# pyrI Aspartate carbamoyltransferase regulatory chain in Proteus mirabilis [B4F2M1]

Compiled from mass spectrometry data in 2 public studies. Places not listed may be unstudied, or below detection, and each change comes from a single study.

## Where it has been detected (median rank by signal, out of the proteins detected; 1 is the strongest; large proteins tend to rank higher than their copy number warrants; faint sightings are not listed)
cultured cells  #230 of 1700 (1 study)
biofilm (Proteus mirabilis with Enterococcus faecalis)  #630 of 5000 (1 study)
biofilm (Proteus mirabilis with Escherichia coli with Enterococcus faecalis)  #910 of 5700 (1 study)
biofilm (Proteus mirabilis with Escherichia coli)  #1000 of 5300 (1 study)